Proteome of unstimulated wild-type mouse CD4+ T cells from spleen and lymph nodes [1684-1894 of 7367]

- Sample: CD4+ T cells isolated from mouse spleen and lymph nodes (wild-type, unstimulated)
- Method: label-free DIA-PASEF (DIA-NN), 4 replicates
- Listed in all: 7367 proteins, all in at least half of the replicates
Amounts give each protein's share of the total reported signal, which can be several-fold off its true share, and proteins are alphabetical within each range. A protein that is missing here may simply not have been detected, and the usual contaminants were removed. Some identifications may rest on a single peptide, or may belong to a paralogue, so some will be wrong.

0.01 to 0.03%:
- 3110082I17Rik
- Abhd11
- Acbd3
- Acot13
- Actbl2
- Adi1
- Ado
- Adprs
- Agk
- Akap13
- Akr1e2
- Ap3b1
- Apeh
- Arid2
- Armt1
- Arrb1
- Atp5pf
- Bag1
- Bcas2
- Bcl11b
- Bcl7b
- Ccdc47
- Cd2
- Cd2bp2
- Cd47
- Cdc40
- Cenpv
- Chdh
- Clns1a
- Cltb
- Cmpk2
- Cnot1
- Coq9
- Creld2
- Csnk2a2
- Cstb
- Ctr9
- Cul3
- Ddx6
- Dguok
- Diablo
- Dido1
- Dnah17
- Dnajc2
- Dr1
- Drg1
- Dynll1
- Edc4
- Eif5b
- Eps15l1
- Erlin2
- Ets1
- Exosc1
- Fam3c
- Fam98b
- Foxp1
- Gatd3
- Gbp2
- Gclm
- Gdi1
- Ggct
- Glrx3
- Gtf2f2
- Gvin1
- Gzma
- H2-Aa
- H2-Eb1
- Hint2
- Hmox2
- Hnrnph3
- Ide
- Ikbkb
- Ilf2
- Ints11
- Ipcef1
- Itgb7
- Itpr3
- Kat7
- Kifc1
- Krt18
- Lamb2
- Lamp1
- Lancl1
- Letm1
- Lpxn
- Lrrfip1
- Mapk9
- Mcm4
- Mfsd10
- Mmtag2
- Mrps28
- Mrps5
- Mtatp8
- Mtx2
- Mybpc2
- Ndufa10
- Ndufa6
- Ndufaf4
- Ndufb5
- Ndufs2
- Nit2
- Nob1
- Nub1
- Nudcd2
- Nup107
- Nup160
- Nup37
- Nup62
- Paf1
- Papola
- Pdcd6
- Pde12
- Pdlim2
- Pgam5
- Phf14
- Phf3
- Picalm
- Pin4
- Pkn1
- Plpbp
- Pnp
- Pnpo
- Polr2h
- Ppil2
- Ppp1cc
- Ppp1r7
- Ppp2r5c
- Ppp3ca
- Ppp3cb
- Prmt5
- Prpf38b
- Prrc2a
- Psmf1
- Ptpn2
- Pus1
- Rab1b
- Rad23a
- Rap1gds1
- Rasa3
- Rasgrp2
- Rbm15
- Rbm17
- Rbm6
- Reep5
- Rer1
- Rexo4
- Rfc4
- Rftn1
- Rngtt
- Rpf1
- Rpp30
- Rps6ka1
- Rras2
- Rtf1
- Sap30l
- Scaf11
- Seh1l
- Sh2d1a
- Sh3glb1
- Shmt1
- Slc16a1
- Slc25a22
- Slc25a24
- Slc3a2
- Smc4
- Snap23
- Snx5
- Srrm1
- Srsf11
- Ssu72
- Stag2
- Stat6
- Stk39
- Strn4
- Stxbp2
- Thoc3
- Thumpd3
- Tmed4
- Tmem109
- Top2a
- Trappc3
- Ttc1
- Ubap2l
- Ube2h
- Ube2z
- Ubl7
- Uqcr10
- Usp39
- Usp9x
- Vac14
- Vbp1
- Vcl
- Vps25
- Wasf2
- Wdr12
- Wdr18
- Wdr46
- Xpnpep1
- Xpo7
- Yeats4
- Ythdf2
- Zc3h11a
- Zc3h14
- Zmynd11

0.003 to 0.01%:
- Cherp
- Cryl1
- Dhcr7
- Emb
- Icam2
- Tmem63a
- Ubfd1